**Rattus norvegicus RGD1311703, Small acidic protein [G3V8R0]**

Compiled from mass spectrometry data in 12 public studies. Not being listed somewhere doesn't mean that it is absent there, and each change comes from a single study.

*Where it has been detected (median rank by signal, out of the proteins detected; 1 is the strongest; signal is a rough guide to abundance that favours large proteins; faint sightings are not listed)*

• PC12 cells: #1500 of 3600 (1 study)
• cardiomyocytes: #1800 of 5500 (1 study)
• neurointermediate lobe of pituitary: #2100 of 7400 (2 studies, 1400 to 2800)
• oligodendrocyte precursor cells: #1500 of 3400 (1 study)
• spermatocytes: #2100 of 4300 (1 study)
• spermatids: #2100 of 4200 (1 study)
• R28 cells: #2300 of 4200 (1 study)
• heart left ventricle: #2100 of 3300 (1 study)
• heart: #2500 of 4400 (2 studies, 570 to 4500)
• hippocampus: #2600 of 4000 (1 study)
• right atrium: #3200 of 5700 (1 study)
• Sertoli cells: #2800 of 4400 (1 study)
• right ventricle: #3200 of 5300 (1 study)
• left atrium: #3400 of 5600 (1 study)
• left ventricle: #3500 of 5400 (1 study)